Title: Atg13, Autophagy-related protein 13 in Mus musculus

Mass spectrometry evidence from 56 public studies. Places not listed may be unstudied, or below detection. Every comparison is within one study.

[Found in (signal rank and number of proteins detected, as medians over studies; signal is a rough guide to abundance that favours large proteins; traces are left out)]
- muscle stem cells  no. 180 of 6900 (1 study)
- pluripotent stem cells  no. 440 of 7000 (1 study)
- hepatoma cells  no. 520 of 8600 (1 study)
- N9 microglia  no. 2300 of 6300 (1 study)
- IMG microglial cells  no. 3200 of 7700 (2 studies, 2600 to 3800)
- cancer-associated fibroblasts  no. 2900 of 5500 (1 study)
- cortical astrocytes  no. 3300 of 6500 (1 study)
- BV-2 cells  no. 3500 of 7100 (2 studies, 3400 to 3500)
- embryonic stem cells  no. 3200 of 6100 (4 studies, 2100 to 4900)
- MIN6 cells  no. 3800 of 8300 (1 study)
- NSC-34 cells  no. 3300 of 6300 (1 study)
- primary neurons  no. 4000 of 9200 (1 study)
- cerebral cortex  no. 3400 of 6300 (1 study)
- hippocampus  no. 3400 of 5600 (2 studies, 2200 to 4600)
- testis  no. 4500 of 9500 (2 studies, 4100 to 4900)
- midbrain  no. 3300 of 5100 (1 study)
- liver  no. 4000 of 7100 (5 studies, 1600 to 6200)
- brain  no. 4100 of 6600 (5 studies, 3400 to 6100)
- Hepa 1-6 cells  no. 4500 of 7800 (1 study)
- Th2 cells  no. 4500 of 7200 (1 study)
- striatum  no. 4500 of 7000 (2 studies, 3100 to 5800)
- tenocytes  no. 4200 of 6200 (1 study)
- pancreatic islets  no. 5100 of 8500 (2 studies, 4700 to 5400)
- round spermatids  no. 4700 of 7000 (1 study)
- C2C12 cells  no. 4800 of 7200 (1 study)
- thalamus  no. 5500 of 8800 (1 study)
- cortical neurons  no. 5500 of 8600 (1 study)
- lung  no. 5800 of 9700 (1 study)
- CD8+ T cells  no. 5300 of 7800 (2 studies)
- glomeruli  no. 6600 of 9700 (1 study)

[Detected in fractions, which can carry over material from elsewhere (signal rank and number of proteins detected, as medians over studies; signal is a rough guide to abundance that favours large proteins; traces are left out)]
- pluripotent stem cells, chromatin  no. 590 of 5600 (1 study)

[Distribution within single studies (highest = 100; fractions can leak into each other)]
- BV-2 cells 100, cultured microglia 6, microglia 5

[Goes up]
- rapamycin vs no rapamycin, both with anti-IgM + anti-CD40 + IL-4 [primary B cells from mouse lymph nodes, activated in culture]: 7.2x (n=3)
- 4 weeks vs 1 week of age [brain of C57BL/6J mice]: 1.7x (n=9)
- PD184352 (2 uM) vs no inhibitor, both GP33-stimulated for 24 h [CD8 T cells sorted from lymph nodes of P14 TCR-transgenic mice after in vitro peptide stimulation]: 1.9x (n=3)
- Foxk1 knockout vs wild type, CD3/CD28 stimulation for 24 h [CD8+ T cells from wild-type mice]: 1.7x (n=4)
- CD3/CD28 stimulation for 48 h vs not stimulated, Foxk1 knockout [CD8+ T cells from wild-type mice]: 1.7x (n=4)
- actinomycin D (4 h) vs DMSO in unstimulated cells [in vitro-differentiated OT-I effector cytotoxic T lymphocytes from mouse splenocytes]: 12x (n=4)
- hepatocyte-specific Atg7 knockout vs control [cytoplasmic fraction of livers from 3-month-old C57BL/6 mice]: 3.4x
- hepatocyte Atg7 knockout with p62 S351A vs control [cytoplasmic fraction of livers from 3-month-old C57BL/6 mice]: 2.5x
- hepatocyte Atg7 knockout with p62 T352A vs control [cytoplasmic fraction of livers from 3-month-old C57BL/6 mice]: 2.4x
- IL-4 vs untreated [cultured primary mouse mast cells]: 1.6x (n=4)
- IgE and IL-4 vs untreated [cultured primary mouse mast cells]: 1.7x (n=4)
- beta-cell Vps41 knockout vs floxed control [pancreatic islets of female mice]: 3.7x (n=3)
- 24 h 2D culture of primary hepatocytes vs whole liver [primary hepatocytes isolated from liver of adult male C57BL/6NTac mice and 2D-cultured vs liver of adult male C57BL/6NTac mice]: 3.8x (n=8)
- zygotene vs leptotene spermatocytes [sorted male germ cells from mouse testis]: quantified only in Zygotene (n=3)
- early diplotene vs late pachytene spermatocytes [sorted male germ cells from mouse testis]: 1.8x (n=3)

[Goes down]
- CD3/CD28 activation for 48 h vs non-stimulated, empty vector [primary CD4+ T cells from mice transduced with an empty vector]: 1.9x (n=4)
- 48 h of epiblast-like cell induction vs untreated [mouse embryonic stem cells (E14TG2a) differentiated towards epiblast-like cells]: 2.6x (n=4)
- epiblast-like cells (48 h differentiation) vs naive embryonic stem cells, both wild type [epiblast-like cells differentiated for 48 h from mouse J1 embryonic stem cells vs naive mouse J1 embryonic stem cells cultured in 2i/LIF]: 2.7x (n=3)
- p62 T352A knock-in vs p62 wild type, both with hepatocyte Atg7 knockout [cytoplasmic fraction of livers from 3-month-old C57BL/6 mice]: 2x
- early pachytene vs zygotene spermatocytes [sorted male germ cells from mouse testis]: 1.8x (n=3)